## Kidney proteome of male mice across diet-induced obesity and weight loss (1 to 231 of 7411)

Whole kidneys were taken from male mice made obese on a high-calorie diet and at later points after weight loss, lysed in detergent and measured by data-independent acquisition mass spectrometry. All diet and timepoint groups are pooled to describe the kidney proteome in general.

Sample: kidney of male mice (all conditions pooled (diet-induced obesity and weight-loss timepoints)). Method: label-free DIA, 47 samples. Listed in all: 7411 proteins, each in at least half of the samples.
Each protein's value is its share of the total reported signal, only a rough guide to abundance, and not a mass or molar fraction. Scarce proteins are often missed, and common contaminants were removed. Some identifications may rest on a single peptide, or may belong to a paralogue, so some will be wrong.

Hbb-b1 (Hemoglobin subunit beta-1): 1.7%; Actg1 (Actin, cytoplasmic 2): 1.5%; H4c1 (Histone H4): 1.3%; H2ac20/Hist2h2aa1 (Histone H2A type 2-C): 1.3%; Atp5f1b (ATP synthase F(1) complex catalytic subunit beta, mitochondrial): 1.2%; Atp5f1a (ATP synthase F(1) complex subunit alpha, mitochondrial): 1.2%; H2bc9/H2bc4 (Histone H2B type 1-H): 1.2%; Aldob (Fructose-bisphosphate aldolase B): 0.98%; Prdx5 (Peroxiredoxin-5, mitochondrial): 0.85%; Acsm2 (Acyl-coenzyme A synthetase ACSM2, mitochondrial): 0.75%; H3-5/H3-3a (Histone H3.3C): 0.7%; Alb (Albumin): 0.68%; Slc25a5 (ADP/ATP translocase 2): 0.67%; Ass1 (Argininosuccinate synthase): 0.64%; Hba (Hemoglobin subunit alpha): 0.63%; H1-3 (Histone H1.3): 0.61%; Eef1a1 (Elongation factor 1-alpha 1): 0.54%; Rida (2-iminobutanoate/2-iminopropanoate deaminase): 0.52%; Gapdh (Glyceraldehyde-3-phosphate dehydrogenase): 0.51%; Acy3 (N-acyl-aromatic-L-amino acid amidohydrolase (carboxylate-forming)): 0.48%; H1-4 (Histone H1.4): 0.46%; Keg1 (Glycine N-acyltransferase-like protein Keg1): 0.45%; Mdh2 (Malate dehydrogenase, mitochondrial): 0.45%; Ppia (Peptidyl-prolyl cis-trans isomerase A): 0.43%.
Akr1a1 (Aldo-keto reductase family 1 member A1): 0.42%; Cox4i1 (Cytochrome c oxidase subunit 4 isoform 1, mitochondrial): 0.41%; Sod1 (Superoxide dismutase [Cu-Zn]): 0.41%; Atp1b1 (Sodium/potassium-transporting ATPase subunit beta-1): 0.41%; Prdx1 (Peroxiredoxin-1): 0.4%; Slc25a3 (Solute carrier family 25 member 3): 0.39%; Akr1c21 (Aldo-keto reductase family 1 member C21): 0.39%; Aldh6a1 (Methylmalonate-semialdehyde/malonate-semialdehyde dehydrogenase [acylating], mitochondrial): 0.38%; Mdh1 (Malate dehydrogenase, cytoplasmic): 0.37%; Hspe1 (10 kDa heat shock protein, mitochondrial): 0.36%; Uba52 (Ubiquitin-ribosomal protein eL40 fusion protein): 0.35%; Selenbp1 (Methanethiol oxidase): 0.34%; Etfb (Electron transfer flavoprotein subunit beta): 0.33%; Ldha (L-lactate dehydrogenase A chain): 0.33%; Cycs (Cytochrome c, somatic): 0.33%; Atp1a1 (Sodium/potassium-transporting ATPase subunit alpha-1): 0.32%; Atp5po (ATP synthase peripheral stalk subunit OSCP, mitochondrial): 0.3%; Aco2 (Aconitate hydratase, mitochondrial): 0.29%; Tubb4b (Tubulin beta-4B chain): 0.29%; Ldhb (L-lactate dehydrogenase B chain): 0.28%; Cyp4b1 (Cytochrome P450 4B1): 0.28%; Nme2 (Nucleoside diphosphate kinase B): 0.28%; Cat (Catalase): 0.27%; Pc (Pyruvate carboxylase, mitochondrial): 0.27%.
Hsp90ab1 (Heat shock protein HSP 90-beta): 0.27%; Atp5pd (ATP synthase peripheral stalk subunit d, mitochondrial): 0.27%; Vdac1 (Non-selective voltage-gated ion channel VDAC1): 0.26%; Atp5f1c (ATP synthase F(1) complex subunit gamma, mitochondrial): 0.26%; Eno1 (Alpha-enolase): 0.26%; Atp5mg (ATP synthase F(0) complex subunit g, mitochondrial): 0.26%; Fbp1 (Fructose-1,6-bisphosphatase 1): 0.26%; Slc27a2 (Long-chain fatty acid transport protein 2): 0.26%; Idh2 (Isocitrate dehydrogenase [NADP], mitochondrial): 0.26%; Ldhd (Probable D-lactate dehydrogenase, mitochondrial): 0.25%; Sord (Sorbitol dehydrogenase): 0.25%; Atp5pb (ATP synthase peripheral stalk subunit b, mitochondrial): 0.25%; Gstm7 (Glutathione S-transferase Mu 7): 0.25%; Fah (Fumarylacetoacetase): 0.24%; Uqcrc2 (Cytochrome b-c1 complex subunit 2, mitochondrial): 0.24%; Cox5b (Cytochrome c oxidase subunit 5B, mitochondrial): 0.24%; Ndufa4 (Cytochrome c oxidase subunit NDUFA4): 0.24%; Etfa (Electron transfer flavoprotein subunit alpha, mitochondrial): 0.24%; Rdx (Radixin): 0.23%; Acat1 (Acetyl-CoA acetyltransferase, mitochondrial): 0.23%; Hadh (Hydroxyacyl-coenzyme A dehydrogenase, mitochondrial): 0.22%; Inmt (Indolethylamine N-methyltransferase): 0.22%; Cryz (Quinone oxidoreductase): 0.22%; Slc25a4 (ADP/ATP translocase 1): 0.22%.
Pgk1 (Phosphoglycerate kinase 1): 0.22%; Atp5mf (ATP synthase F(0) complex subunit f, mitochondrial): 0.22%; Cox6c (Cytochrome c oxidase subunit 6C): 0.22%; Ywhag (14-3-3 protein gamma): 0.22%; Psap (Prosaposin): 0.22%; Hspa8 (Heat shock cognate 71 kDa protein): 0.21%; Vdac3 (Non-selective voltage-gated ion channel VDAC3): 0.21%; Acox1 (Peroxisomal acyl-coenzyme A oxidase 1): 0.21%; Atp5me (ATP synthase F(0) complex subunit e, mitochondrial): 0.21%; Cyb5a (Cytochrome b5): 0.21%; Aldh2 (Aldehyde dehydrogenase, mitochondrial): 0.2%; Ywhaz (14-3-3 protein zeta/delta): 0.2%; Aldoa (Fructose-bisphosphate aldolase A): 0.2%; Mtco2 (Cytochrome c oxidase subunit 2): 0.2%; Ahcy (Adenosylhomocysteinase): 0.2%; Ivd (Isovaleryl-CoA dehydrogenase, mitochondrial): 0.2%; Gpx1 (Glutathione peroxidase 1): 0.19%; Tpi1 (Triosephosphate isomerase): 0.19%; Hspa2 (Heat shock-related 70 kDa protein 2): 0.19%; Tuba1b (Tubulin alpha-1B chain): 0.19%; Hspd1 (60 kDa heat shock protein, mitochondrial): 0.19%; Ehhadh (Peroxisomal bifunctional enzyme): 0.19%; Ggt1 (Glutathione hydrolase 1 proenzyme): 0.19%; Esd (S-formylglutathione hydrolase): 0.18%.
Cox5a (Cytochrome c oxidase subunit 5A, mitochondrial): 0.18%; Tpm3 (Tropomyosin alpha-3 chain): 0.18%; Abhd14b (Putative protein-lysine deacylase ABHD14B): 0.18%; Sdha (Succinate dehydrogenase [ubiquinone] flavoprotein subunit, mitochondrial): 0.18%; Nherf1 (Na(+)/H(+) exchange regulatory cofactor NHE-RF1): 0.18%; Uqcrb (Cytochrome b-c1 complex subunit 7): 0.17%; Hspa9 (Stress-70 protein, mitochondrial): 0.17%; Aldh9a1 (4-trimethylaminobutyraldehyde dehydrogenase): 0.17%; Idh1 (Isocitrate dehydrogenase [NADP] cytoplasmic): 0.17%; Vil1 (Villin-1): 0.17%; Gstm1 (Glutathione S-transferase Mu 1): 0.17%; Got2 (Aspartate aminotransferase, mitochondrial): 0.17%; Sult1d1 (Sulfotransferase 1 family member D1): 0.16%; Tufm (Elongation factor Tu, mitochondrial): 0.16%; Sod2 (Superoxide dismutase [Mn], mitochondrial): 0.16%; Pdzk1 (Na(+)/H(+) exchange regulatory cofactor NHE-RF3): 0.16%; Pter (N-acetyltaurine hydrolase): 0.16%; Cs (Citrate synthase, mitochondrial): 0.16%; Sdhb (Succinate dehydrogenase [ubiquinone] iron-sulfur subunit, mitochondrial): 0.15%; Prdx6 (Peroxiredoxin-6): 0.15%; Grhpr (Glyoxylate reductase/hydroxypyruvate reductase): 0.15%; Adh1 (Alcohol dehydrogenase 1): 0.15%; Hibadh (3-hydroxyisobutyrate dehydrogenase, mitochondrial): 0.15%; H1-0 (Histone H1.0): 0.15%.
Ugt1a7 (UDP-glucuronosyltransferase 1A7): 0.15%; Ndufs1 (NADH-ubiquinone oxidoreductase 75 kDa subunit, mitochondrial): 0.15%; Acaa2 (3-ketoacyl-CoA thiolase, mitochondrial): 0.15%; Suclg2 (Succinate--CoA ligase [GDP-forming] subunit beta, mitochondrial): 0.15%; Vdac2 (Non-selective voltage-gated ion channel VDAC2): 0.14%; Ndrg1 (Protein NDRG1): 0.14%; Acadl (Long-chain specific acyl-CoA dehydrogenase, mitochondrial): 0.14%; Pebp1 (Phosphatidylethanolamine-binding protein 1): 0.14%; Acsm1 (Acyl-coenzyme A synthetase ACSM1, mitochondrial): 0.14%; Cndp2 (Cytosolic non-specific dipeptidase): 0.14%; Gk (Glycerol kinase): 0.14%; Cdh16 (Cadherin-16): 0.14%; Dlst (Dihydrolipoyllysine-residue succinyltransferase component of 2-oxoglutarate dehydrogenase complex, mitochondrial): 0.14%; Cltc (Clathrin heavy chain 1): 0.14%; Atp6v1b2 (V-type proton ATPase subunit B, brain isoform): 0.14%; Tuba4a (Tubulin alpha-4A chain): 0.13%; Suclg1 (Succinate--CoA ligase [ADP/GDP-forming] subunit alpha, mitochondrial): 0.13%; Gpd1 (Glycerol-3-phosphate dehydrogenase [NAD(+)], cytoplasmic): 0.13%; Q91V76 (Ester hydrolase C11orf54 homolog): 0.13%; Hint1 (Adenosine 5'-monophosphoramidase HINT1): 0.13%; Tkfc (Triokinase/FMN cyclase): 0.13%; Scp2 (Sterol carrier protein 2): 0.13%; Nudt19 (Acyl-coenzyme A diphosphatase NUDT19): 0.13%; Lrp2 (Low-density lipoprotein receptor-related protein 2): 0.13%.
Sfxn1 (Sideroflexin-1): 0.13%; Atp5mk (ATP synthase F(0) complex subunit k, mitochondrial): 0.12%; Acadm (Medium-chain specific acyl-CoA dehydrogenase, mitochondrial): 0.12%; Prdx3 (Thioredoxin-dependent peroxide reductase, mitochondrial): 0.12%; Rarres2 (Retinoic acid receptor responder protein 2): 0.12%; Calm1/Calm2/Calm3 (Calmodulin-1): 0.12%; Ndufa10 (NADH dehydrogenase [ubiquinone] 1 alpha subcomplex subunit 10, mitochondrial): 0.12%; Pecr (Peroxisomal trans-2-enoyl-CoA reductase): 0.12%; Cryl1 (Lambda-crystallin homolog): 0.12%; Oxct1 (Succinyl-CoA:3-ketoacid coenzyme A transferase 1, mitochondrial): 0.12%; Aldh4a1 (Delta-1-pyrroline-5-carboxylate dehydrogenase, mitochondrial): 0.12%; Hao2 (2-Hydroxyacid oxidase 2): 0.12%; Glud1 (Glutamate dehydrogenase 1, mitochondrial): 0.12%; Idh3a (Isocitrate dehydrogenase [NAD] subunit alpha, mitochondrial): 0.12%; Akr7a2 (Aflatoxin B1 aldehyde reductase member 2): 0.12%; Amacr (Alpha-methylacyl-CoA racemase): 0.12%; Pdha1 (Pyruvate dehydrogenase E1 component subunit alpha, somatic form, mitochondrial): 0.12%; Lyz2 (Lysozyme C-2): 0.12%; Lap3 (Cytosol aminopeptidase): 0.12%; Gatm (Glycine amidinotransferase, mitochondrial): 0.11%; Pdia3 (Protein disulfide-isomerase A3): 0.11%; Dld (Dihydrolipoyl dehydrogenase, mitochondrial): 0.11%; Pgam1 (Phosphoglycerate mutase 1): 0.11%; Acads (Short-chain specific acyl-CoA dehydrogenase, mitochondrial): 0.11%.
Pkm (Pyruvate kinase PKM): 0.11%; Ogdh (2-oxoglutarate dehydrogenase complex component E1): 0.11%; Gnb2 (Guanine nucleotide-binding protein G(I)/G(S)/G(T) subunit beta-2): 0.11%; Fh (Fumarate hydratase, mitochondrial): 0.11%; Pgam2 (Phosphoglycerate mutase 2): 0.11%; Ugt3a2 (UDP-glucuronosyltransferase 3A2): 0.11%; Phb2 (Prohibitin-2): 0.11%; Rps3 (Small ribosomal subunit protein uS3): 0.1%; Decr1 (2,4-dienoyl-CoA reductase [(3E)-enoyl-CoA-producing], mitochondrial): 0.1%; Sardh (Sarcosine dehydrogenase, mitochondrial): 0.1%; Calr (Calreticulin): 0.1%; Sucla2 (Succinate--CoA ligase [ADP-forming] subunit beta, mitochondrial): 0.1%; Abcg2 (Broad substrate specificity ATP-binding cassette transporter ABCG2): 0.1%; Rab11b (Ras-related protein Rab-11B): 0.1%; Ca2 (Carbonic anhydrase 2): 0.1%; Eef2 (Elongation factor 2): 0.1%; Uqcrfs1 (Cytochrome b-c1 complex subunit Rieske, mitochondrial): 0.099%; Hspa5 (Endoplasmic reticulum chaperone BiP): 0.098%; Dhrs4 (Dehydrogenase/reductase SDR family member 4): 0.098%; Aldh1l1 (Cytosolic 10-formyltetrahydrofolate dehydrogenase): 0.098%; Atp5pf (ATP synthase peripheral stalk subunit F6, mitochondrial): 0.098%; P4hb (Protein disulfide-isomerase): 0.097%; Pipox (Peroxisomal sarcosine oxidase): 0.097%; Bphl (Serine hydrolase BPHL): 0.096%.
Aqp1 (Aquaporin-1): 0.095%; Gsta2 (Glutathione S-transferase A2): 0.095%; Gpx3 (Glutathione peroxidase 3): 0.095%; Phb1 (Prohibitin 1): 0.094%; Uqcrc1 (Cytochrome b-c1 complex subunit 1, mitochondrial): 0.094%; Mep1a (Meprin A subunit alpha): 0.094%; Slc25a13 (Electrogenic aspartate/glutamate antiporter SLC25A13, mitochondrial): 0.094%; Glyat (Glycine N-acyltransferase): 0.094%; Cisd1 (CDGSH iron-sulfur domain-containing protein 1): 0.092%; Lactb2 (Endoribonuclease LACTB2): 0.092%; Pdhb (Pyruvate dehydrogenase E1 component subunit beta, mitochondrial): 0.092%; Vcp (Transitional endoplasmic reticulum ATPase): 0.092%; Pcbd1 (Pterin-4-alpha-carbinolamine dehydratase): 0.092%; Msra (Mitochondrial peptide methionine sulfoxide reductase): 0.091%; Dnm2 (Dynamin-2): 0.091%; Eif4a1 (Eukaryotic initiation factor 4A-I): 0.091%; Ndufa13 (NADH dehydrogenase [ubiquinone] 1 alpha subcomplex subunit 13): 0.09%; Prdx2 (Peroxiredoxin-2): 0.09%; Aass (Alpha-aminoadipic semialdehyde synthase, mitochondrial): 0.09%; Hsd17b4 (Peroxisomal multifunctional enzyme type 2): 0.089%; Rps14 (Small ribosomal subunit protein uS11): 0.089%; Ndufa2 (NADH dehydrogenase [ubiquinone] 1 alpha subcomplex subunit 2): 0.089%; Uqcrq (Cytochrome b-c1 complex subunit 8): 0.089%; Acadvl (Very long-chain specific acyl-CoA dehydrogenase, mitochondrial): 0.089%.
Ces1d (Carboxylesterase 1D): 0.088%; Arf1 (ADP-ribosylation factor 1): 0.088%; Echs1 (Enoyl-CoA hydratase, mitochondrial): 0.088%; Ak2 (Adenylate kinase 2, mitochondrial): 0.087%; Cyc1 (Cytochrome c1, heme protein, mitochondrial): 0.087%; Hadha (Trifunctional enzyme subunit alpha, mitochondrial): 0.087%; Ywhaq (14-3-3 protein theta): 0.087%; Atp6v1a (V-type proton ATPase catalytic subunit A): 0.086%; Cox6b1 (Cytochrome c oxidase subunit 6B1): 0.086%; Nipsnap1 (Protein NipSnap homolog 1): 0.086%; Hnrnpa2b1 (Heterogeneous nuclear ribonucleoproteins A2/B1): 0.085%; Acot1 (Acyl-coenzyme A thioesterase 1): 0.085%; Fxyd2 (Sodium/potassium-transporting ATPase subunit gamma): 0.085%; Rps16 (Small ribosomal subunit protein uS9): 0.085%; Rpl22 (Large ribosomal subunit protein eL22): 0.084%.

Alongside histones, actin and mitochondrial ATP synthase, the list carries proximal tubule enzymes such as ACSM2, Keg1, aminoacylase 3 and aldolase B, and the sodium/potassium ATPase subunits that drive tubular transport. Hemoglobin and albumin reflect blood in the organ.